# LOC542702 phospholipase D in Zea mays

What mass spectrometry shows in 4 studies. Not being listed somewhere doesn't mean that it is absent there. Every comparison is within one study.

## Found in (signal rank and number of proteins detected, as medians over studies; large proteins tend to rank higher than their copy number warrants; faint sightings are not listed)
  root — no. 270 of 1000 (2 studies)
  root (Zea mays with Herbaspirillum seropedicae) — no. 410 of 1000 (1 study)
  leaf — no. 830 of 1500 (1 study)

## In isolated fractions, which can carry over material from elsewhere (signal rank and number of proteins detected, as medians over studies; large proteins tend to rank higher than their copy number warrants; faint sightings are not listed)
  root apoplast, apoplastic fluid — no. 190 of 1200 (1 study)

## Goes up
  PEG osmotic stress vs control in tolerant line [leaves of popcorn maize seedlings of the osmotic-tolerant inbred line 1824-2]: 2.1-fold (n=3)
  PEG osmotic stress vs control in sensitive line [leaves of popcorn maize seedlings of the osmotic-sensitive inbred line 1877-3]: 4.4-fold (n=3)